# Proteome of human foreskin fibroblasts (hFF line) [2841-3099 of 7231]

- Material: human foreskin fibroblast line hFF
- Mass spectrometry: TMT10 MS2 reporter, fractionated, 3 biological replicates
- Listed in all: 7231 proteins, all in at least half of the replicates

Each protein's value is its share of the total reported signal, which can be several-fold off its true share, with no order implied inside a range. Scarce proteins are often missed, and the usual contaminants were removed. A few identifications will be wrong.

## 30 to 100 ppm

| gene | accession | protein name |
| --- | --- | --- |
| ABHD11 | Q8NFV4 | sn-1-specific diacylglycerol lipase ABHD11 |
| ACSS2 | Q9NR19 | Acetyl-coenzyme A synthetase, cytoplasmic |
| ACTR1B | P42025 | Beta-centractin |
| ADGRA2 | Q96PE1 | Adhesion G protein-coupled receptor A2 |
| AIDA | Q96BJ3 | Axin interactor, dorsalization-associated protein |
| ANTXR2 | P58335 | Anthrax toxin receptor 2 |
| APLP2 | Q06481 | Amyloid beta precursor like protein 2 |
| AS3MT | Q9HBK9 | Arsenite methyltransferase |
| ASPSCR1 | Q9BZE9 | Tether containing UBX domain for GLUT4 |
| ATAD2 | Q6PL18 | ATPase family AAA domain-containing protein 2 |
| ATF7 | P17544 | Cyclic AMP-dependent transcription factor ATF-7 |
| ATP6AP1 | Q15904 | V-type proton ATPase subunit S1 |
| B4DLN1 | B4DLN1 | Mitochondrial dicarboxylate carrier |
| BAZ2A | Q9UIF9 | Bromodomain adjacent to zinc finger domain protein 2A |
| BCR | P11274 | Breakpoint cluster region protein |
| BLVRB | P30043 | Flavin reductase (NADPH) |
| BPGM | P07738 | Bisphosphoglycerate mutase |
| BRD8 | Q9H0E9 | Bromodomain-containing protein 8 |
| C11orf98 | E9PRG8 | Uncharacterized protein C11orf98 |
| C9orf78 | Q9NZ63 | Splicing factor C9orf78 |
| CAMK2G | Q13555 | Calcium/calmodulin-dependent protein kinase type II subunit gamma |
| CARMIL1 | Q5VZK9 | F-actin-uncapping protein LRRC16A |
| CASP6 | P55212 | Caspase-6 |
| CDC40 | O60508 | Pre-mRNA-processing factor 17 |
| CDH13 | P55290 | Cadherin-13 |
| CDH2 | P19022 | Cadherin-2 |
| CDIPT | O14735 | CDP-diacylglycerol--inositol 3-phosphatidyltransferase |
| CDKN1A | P38936 | Cyclin-dependent kinase inhibitor 1 |
| CENPH | Q9H3R5 | Centromere protein H |
| CEP55 | Q53EZ4 | Centrosomal protein of 55 kDa |
| CHAF1A | Q13111 | Chromatin assembly factor 1 subunit A |
| CHID1 | Q9BWS9 | Chitinase domain-containing protein 1 |
| CHMP1A | Q9HD42 | Charged multivesicular body protein 1a |
| CHMP1B | Q7LBR1 | Charged multivesicular body protein 1b |
| CLASP2 | O75122 | CLIP-associating protein 2 |
| CLDN11 | O75508 | Claudin-11 |
| CMC4 | P56277 | Cx9C motif-containing protein 4 |
| CNBP | P62633 | CCHC-type zinc finger nucleic acid binding protein |
| CNOT2 | Q9NZN8 | CCR4-NOT transcription complex subunit 2 |
| COG5 | Q9UP83 | Conserved oligomeric Golgi complex subunit 5 |
| COPS6 | Q7L5N1 | COP9 signalosome complex subunit 6 |
| CRIP2 | P52943 | Cysteine-rich protein 2 |
| CRKL | P46109 | Crk-like protein |
| CRYZL1 | O95825 | Quinone oxidoreductase-like protein 1 |
| DBT | P11182 | Lipoamide acyltransferase component of branched-chain alpha-keto acid dehydrogenase complex, mitochondrial |
| DCAF7 | P61962 | DDB1- and CUL4-associated factor 7 |
| DDX41 | Q9UJV9 | Probable ATP-dependent RNA helicase DDX41 |
| DENND10/DENND10P1 | Q8TCE6 | DENN domain-containing protein 10 |
| DIMT1 | Q9UNQ2 | Dimethyladenosine transferase |
| DIS3L2 | Q8IYB7 | DIS3-like exonuclease 2 |
| DMXL1 | Q9Y485 | DmX-like protein 1 |
| DNAAF10 | Q96MX6 | Dynein axonemal assembly factor 10 |
| DNAAF5 | Q86Y56 | Dynein axonemal assembly factor 5 |
| DNAJB14 | Q8TBM8 | DnaJ homolog subfamily B member 14 |
| DNAJB6 | O75190 | DnaJ homolog subfamily B member 6 |
| EDC3 | Q96F86 | Enhancer of mRNA-decapping protein 3 |
| EIF4ENIF1 | Q9NRA8 | Eukaryotic translation initiation factor 4E transporter |
| EMC2 | Q15006 | ER membrane protein complex subunit 2 |
| EMC8 | O43402 | ER membrane protein complex subunit 8 |
| ENSA | O43768 | Alpha-endosulfine |
| EPPK1 | P58107 | Epiplakin |
| EPS8 | Q12929 | Epidermal growth factor receptor kinase substrate 8 |
| ERCC2 | P18074 | General transcription and DNA repair factor IIH helicase subunit XPD |
| FAH | P16930 | Fumarylacetoacetase |
| FAM136A | Q96C01 | Protein FAM136A |
| FAM98B | Q52LJ0 | Protein FAM98B |
| FANCI | Q9NVI1 | Fanconi anemia group I protein |
| FBXL20 | Q96IG2 | F-box/LRR-repeat protein 20 |
| FDPS | P14324 | Farnesyl pyrophosphate synthase |
| FDXR | P22570 | NADPH:adrenodoxin oxidoreductase, mitochondrial |
| FGF2 | P09038 | Fibroblast growth factor 2 |
| FHL3 | Q13643 | Four and a half LIM domains protein 3 |
| FIBP | O43427 | Acidic fibroblast growth factor intracellular-binding protein |
| FRG1 | Q14331 | Protein FRG1 |
| FST | P19883 | Follistatin |
| GABPA | Q06546 | GA-binding protein alpha chain |
| GALE | Q14376 | UDP-glucose 4-epimerase |
| GATD3 | P0DPI2 | Glutamine amidotransferase-like class 1 domain-containing protein 3, mitochondrial |
| GBP2 | P32456 | Guanylate-binding protein 2 |
| GDAP2 | Q9NXN4 | Ganglioside-induced differentiation-associated protein 2 |
| GET3 | O43681 | ATPase GET3 |
| GGCX | P38435 | Vitamin K-dependent gamma-carboxylase |
| GIGYF1 | O75420 | GRB10-interacting GYF protein 1 |
| GLTP | Q9NZD2 | Glycolipid transfer protein |
| GNA13 | Q14344 | Guanine nucleotide-binding protein subunit alpha-13 |
| GPX8 | Q8TED1 | Probable glutathione peroxidase 8 |
| GRHPR | Q9UBQ7 | Glyoxylate reductase/hydroxypyruvate reductase |
| GUK1 | Q16774 | Guanylate kinase |
| GYS1 | P13807 | Glycogen [starch] synthase, muscle |
| HAGH | Q16775 | Hydroxyacylglutathione hydrolase, mitochondrial |
| HAT1 | O14929 | Histone acetyltransferase type B catalytic subunit |
| HOOK2 | Q96ED9 | Protein Hook homolog 2 |
| HSPA13 | P48723 | Heat shock 70 kDa protein 13 |
| HTATIP2 | Q9BUP3 | Protein HTATIP2 |
| IDUA | P35475 | Alpha-L-iduronidase |
| IFIT5 | Q13325 | Interferon-induced protein with tetratricopeptide repeats 5 |
| IGF1R | P08069 | Insulin-like growth factor 1 receptor |
| IPO11 | Q9UI26 | Importin-11 |
| IRF2BPL | Q9H1B7 | Probable E3 ubiquitin-protein ligase IRF2BPL |
| JAM3 | Q9BX67 | Junctional adhesion molecule C |
| KIF1C | O43896 | Kinesin-like protein KIF1C |
| KIF3B | O15066 | Kinesin-like protein KIF3B |
| KYAT3 | Q6YP21 | Kynurenine--oxoglutarate transaminase 3 |
| LONP2 | Q86WA8 | Lon protease homolog 2, peroxisomal |
| LOXL3 | P58215 | Lysyl oxidase homolog 3 |
| LRP10 | Q7Z4F1 | Low-density lipoprotein receptor-related protein 10 |
| LRSAM1 | Q6UWE0 | E3 ubiquitin-protein ligase LRSAM1 |
| LYPLA2 | O95372 | Acyl-protein thioesterase 2 |
| M6PR | P20645 | Cation-dependent mannose-6-phosphate receptor |
| MAD2L1 | Q13257 | Mitotic spindle assembly checkpoint protein MAD2A |
| MAP7 | Q14244 | Ensconsin |
| MAPK7 | Q13164 | Mitogen-activated protein kinase 7 |
| MCMBP | Q9BTE3 | Mini-chromosome maintenance complex-binding protein |
| MDK | P21741 | Midkine |
| MEMO1 | Q9Y316 | Protein MEMO1 |
| METAP1 | P53582 | Methionine aminopeptidase 1 |
| METTL3 | Q86U44 | N(6)-adenosine-methyltransferase catalytic subunit METTL3 |
| MFAP1 | P55081 | Microfibrillar-associated protein 1 |
| MIA2 | Q96PC5 | Melanoma inhibitory activity protein 2 |
| MID1 | O15344 | E3 ubiquitin-protein ligase Midline-1 |
| MOB1A/MOB1B | Q9H8S9 | MOB kinase activator 1A |
| MRPL47 | Q9HD33 | Large ribosomal subunit protein uL29m |
| MRPL58 | Q14197 | Large ribosomal subunit protein mL62 |
| MRPS26 | Q9BYN8 | Small ribosomal subunit protein mS26 |
| MRPS31 | Q92665 | Small ribosomal subunit protein mS31 |
| MT-CO2 | P00403 | Cytochrome c oxidase subunit 2 |
| MTMR10 | Q9NXD2 | Myotubularin-related protein 10 |
| MTMR9 | Q96QG7 | Myotubularin-related protein 9 |
| MTSS2 | Q765P7 | Protein MTSS 2 |
| MYO10 | Q9HD67 | Unconventional myosin-X |
| N4BP1 | O75113 | NEDD4-binding protein 1 |
| NAV2 | Q8IVL1 | Neuron navigator 2 |
| NCK1 | P16333 | SH2/SH3 adapter protein NCK1 |
| NDUFAF4 | Q9P032 | NADH dehydrogenase [ubiquinone] 1 alpha subcomplex assembly factor 4 |
| NDUFB10 | O96000 | NADH dehydrogenase [ubiquinone] 1 beta subcomplex subunit 10 |
| NDUFB5 | O43674 | NADH dehydrogenase [ubiquinone] 1 beta subcomplex subunit 5, mitochondrial |
| NDUFC2 | O95298 | NADH dehydrogenase [ubiquinone] 1 subunit C2 |
| NDUFS2 | O75306 | NADH dehydrogenase [ubiquinone] iron-sulfur protein 2, mitochondrial |
| NDUFS3 | O75489 | NADH dehydrogenase [ubiquinone] iron-sulfur protein 3, mitochondrial |
| NEK6 | Q9HC98 | Serine/threonine-protein kinase Nek6 |
| NEK7 | Q8TDX7 | Serine/threonine-protein kinase Nek7 |
| NELFA | Q9H3P2 | Negative elongation factor A |
| NELFB | Q8WX92 | Negative elongation factor B |
| NF1 | P21359 | Neurofibromin |
| NIFK | Q9BYG3 | MKI67 FHA domain-interacting nucleolar phosphoprotein |
| NOL10 | Q9BSC4 | Nucleolar protein 10 |
| NOP16 | Q9Y3C1 | Nucleolar protein 16 |
| NRP2 | O60462 | Neuropilin-2 |
| NTAN1 | Q96AB6 | Protein N-terminal asparagine amidohydrolase |
| NTMT1 | Q9BV86 | N-terminal Xaa-Pro-Lys N-methyltransferase 1 |
| NUCKS1 | Q9H1E3 | Nuclear ubiquitous casein and cyclin-dependent kinase substrate 1 |
| NUMBL | Q9Y6R0 | Numb-like protein |
| NUP58 | Q9BVL2 | Nucleoporin p58/p45 |
| OCC1 | Q8TAD7 | Overexpressed in colon carcinoma 1 protein |
| OSTF1 | Q92882 | Osteoclast-stimulating factor 1 |
| PAAF1 | Q9BRP4 | Proteasomal ATPase-associated factor 1 |
| PAIP1 | Q9H074 | Polyadenylate-binding protein-interacting protein 1 |
| PALS2 | Q9NZW5 | Protein PALS2 |
| PBK | Q96KB5 | Lymphokine-activated killer T-cell-originated protein kinase |
| PDCD10 | Q9BUL8 | Programmed cell death protein 10 |
| PDZRN3 | Q9UPQ7 | E3 ubiquitin-protein ligase PDZRN3 |
| PEX14 | O75381 | Peroxisomal membrane protein PEX14 |
| PGAM5 | Q96HS1 | Serine/threonine-protein phosphatase PGAM5, mitochondrial |
| PHKB | Q93100 | Phosphorylase b kinase regulatory subunit beta |
| PITHD1 | Q9GZP4 | PITH domain-containing protein 1 |
| PMM1 | Q92871 | Phosphomannomutase 1 |
| POLDIP2 | Q9Y2S7 | Polymerase delta-interacting protein 2 |
| POLR1E | Q9GZS1 | DNA-directed RNA polymerase I subunit RPA49 |
| PPCS | Q9HAB8 | Phosphopantothenate--cysteine ligase |
| PPIF | P30405 | Peptidyl-prolyl cis-trans isomerase F, mitochondrial |
| PPM1B | O75688 | Protein phosphatase 1B |
| PPP6R2 | O75170 | Serine/threonine-protein phosphatase 6 regulatory subunit 2 |
| PRC1 | O43663 | Protein regulator of cytokinesis 1 |
| PREPL | Q4J6C6 | Prolyl endopeptidase-like |
| PRKCI | P41743 | Protein kinase C iota type |
| PRPS2 | P11908 | Ribose-phosphate pyrophosphokinase 2 |
| PRRX1 | P54821 | Paired mesoderm homeobox protein 1 |
| PSMD5 | Q16401 | 26S proteasome non-ATPase regulatory subunit 5 |
| PTPN14 | Q15678 | Tyrosine-protein phosphatase non-receptor type 14 |
| PTPRF | P10586 | Receptor-type tyrosine-protein phosphatase F |
| PTPRK | Q15262 | Receptor-type tyrosine-protein phosphatase kappa |
| RAB21 | Q9UL25 | Ras-related protein Rab-21 |
| RAB32 | Q13637 | Ras-related protein Rab-32 |
| RAB8B | Q92930 | Ras-related protein Rab-8B |
| RAB9A | P51151 | Ras-related protein Rab-9A |
| RB1 | P06400 | Retinoblastoma-associated protein |
| RBM19 | Q9Y4C8 | Probable RNA-binding protein 19 |
| RBM7 | Q9Y580 | RNA-binding protein 7 |
| RBM8A | Q9Y5S9 | RNA-binding protein 8A |
| RFC4 | P35249 | Replication factor C subunit 4 |
| RIMOC1 | A6NDU8 | RAB7A-interacting MON1-CCZ1 complex subunit 1 |
| RNF14 | Q9UBS8 | E3 ubiquitin-protein ligase RNF14 |
| RNF181 | Q9P0P0 | E3 ubiquitin-protein ligase RNF181 |
| RPL36AL | Q969Q0 | Ribosomal protein eL42-like |
| RPS23 | P62266 | Small ribosomal subunit protein uS12 |
| RPS25 | P62851 | Small ribosomal subunit protein eS25 |
| RPS6KB1 | P23443 | Ribosomal protein S6 kinase beta-1 |
| SCAMP3 | O14828 | Secretory carrier-associated membrane protein 3 |
| SDE2 | Q6IQ49 | Splicing regulator SDE2 |
| SERF2 | P84101 | Small EDRK-rich factor 2 |
| SESTD1 | Q86VW0 | SEC14 domain and spectrin repeat-containing protein 1 |
| SF3A2 | Q15428 | Splicing factor 3A subunit 2 |
| SGTB | Q96EQ0 | Small glutamine-rich tetratricopeptide repeat-containing protein beta |
| SH3D19 | Q5HYK7 | SH3 domain-containing protein 19 |
| SHROOM2 | Q13796 | Protein Shroom2 |
| SIPA1 | Q96FS4 | Signal-induced proliferation-associated protein 1 |
| SLC20A1 | Q8WUM9 | Sodium-dependent phosphate transporter 1 |
| SLC25A22 | Q9H936 | Mitochondrial glutamate carrier 1 |
| SLC33A1 | O00400 | Acetyl-coenzyme A transporter 1 |
| SLC35B2 | Q8TB61 | Adenosine 3'-phospho 5'-phosphosulfate transporter 1 |
| SLC39A10 | Q9ULF5 | Zinc transporter ZIP10 |
| SMARCD2 | Q92925 | SWI/SNF-related matrix-associated actin-dependent regulator of chromatin subfamily D member 2 |
| SMPD4 | Q9NXE4 | Sphingomyelin phosphodiesterase 4 |
| SPIN1 | Q9Y657 | Spindlin-1 |
| SRA1 | Q9HD15 | Steroid receptor RNA activator 1 |
| SREK1 | Q8WXA9 | Splicing regulatory glutamine/lysine-rich protein 1 |
| STAM | Q92783 | Signal transducing adapter molecule 1 |
| STAMBP | O95630 | STAM-binding protein |
| TACC3 | Q9Y6A5 | Transforming acidic coiled-coil-containing protein 3 |
| TAP2 | Q03519 | Antigen peptide transporter 2 |
| TATDN1 | Q6P1N9 | Deoxyribonuclease TATDN1 |
| TBRG4 | Q969Z0 | FAST kinase domain-containing protein 4 |
| TCAF1 | Q9Y4C2 | TRPM8 channel-associated factor 1 |
| TEX2 | Q8IWB9 | Testis-expressed protein 2 |
| TFAM | Q00059 | Transcription factor A, mitochondrial |
| TIMM50 | Q3ZCQ8 | Mitochondrial import inner membrane translocase subunit TIM50 |
| TMED7 | Q9Y3B3 | Transmembrane emp24 domain-containing protein 7 |
| TMEM87B | Q96K49 | Transmembrane protein 87B |
| TP53RK | Q96S44 | EKC/KEOPS complex subunit TP53RK |
| TPMT | P51580 | Thiopurine S-methyltransferase |
| TRMT1 | Q9NXH9 | tRNA (guanine(26)-N(2))-dimethyltransferase |
| TSC1 | Q92574 | Hamartin |
| TSFM | P43897 | Elongation factor Ts, mitochondrial |
| TXNDC17 | Q9BRA2 | Thioredoxin domain-containing protein 17 |
| TYMP | P19971 | Thymidine phosphorylase |
| UBAP1 | Q9NZ09 | Ubiquitin-associated protein 1 |
| UBL5 | Q9BZL1 | Ubiquitin-like protein 5 |
| USP32 | Q8NFA0 | Ubiquitin carboxyl-terminal hydrolase 32 |
| USP36 | Q9P275 | Ubiquitin carboxyl-terminal hydrolase 36 |
| VAT1L | Q9HCJ6 | Synaptic vesicle membrane protein VAT-1 homolog-like |
| VAV2 | P52735 | Guanine nucleotide exchange factor VAV2 |
| VPS16 | Q9H269 | Vacuolar protein sorting-associated protein 16 homolog |
| VPS26B | Q4G0F5 | Vacuolar protein sorting-associated protein 26B |
| VPS26C | O14972 | Vacuolar protein sorting-associated protein 26C |
| VPS28 | Q9UK41 | Vacuolar protein sorting-associated protein 28 homolog |
| VPS39 | Q96JC1 | Vam6/Vps39-like protein |
| VWA5A | O00534 | von Willebrand factor A domain-containing protein 5A |
| WDR3 | Q9UNX4 | WD repeat-containing protein 3 |
| WDR33 | Q9C0J8 | pre-mRNA 3' end processing protein WDR33 |
| WDR55 | Q9H6Y2 | WD repeat-containing protein 55 |
| WDSUB1 | Q8N9V3 | WD repeat, SAM and U-box domain-containing protein 1 |
| WWC2 | Q6AWC2 | Protein WWC2 |
| XRCC1 | P18887 | DNA repair protein XRCC1 |
| XRCC4 | Q13426 | DNA repair protein XRCC4 |
| YY1 | P25490 | Transcriptional repressor protein YY1 |
| ZC3HC1 | Q86WB0 | Zinc finger C3HC-type protein 1 |
| ZMAT2 | Q96NC0 | Zinc finger matrin-type protein 2 |
| ZNF281 | Q9Y2X9 | Zinc finger protein 281 |
| ZZEF1 | O43149 | Zinc finger ZZ-type and EF-hand domain-containing protein 1 |